# APS3 (AP-3 complex subunit sigma) in Saccharomyces cerevisiae [P47064]

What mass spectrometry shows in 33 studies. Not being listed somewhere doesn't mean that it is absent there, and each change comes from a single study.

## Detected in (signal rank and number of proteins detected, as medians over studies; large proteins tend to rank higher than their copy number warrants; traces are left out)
- cultured cells; rank 2000 of 3800 (32 studies, middle half 1800 to 2300)

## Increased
- Saccharomyces cerevisiae cells | 42 °C for 60 min vs 25 °C, Hsf1-depleted Msn2/4-deleted cells | 2.5x (n=3)
- Saccharomyces cerevisiae anchor-away strain cells | Hsf1 depletion with Msn2/Msn4 deletion vs control strain, at 37 °C for 30 min | 2x (n=3)

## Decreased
- clarified lysate of Saccharomyces cerevisiae BY4742 cells from log-phase culture | desiccated and rehydrated soluble fraction vs total lysate | 1.7x (n=3)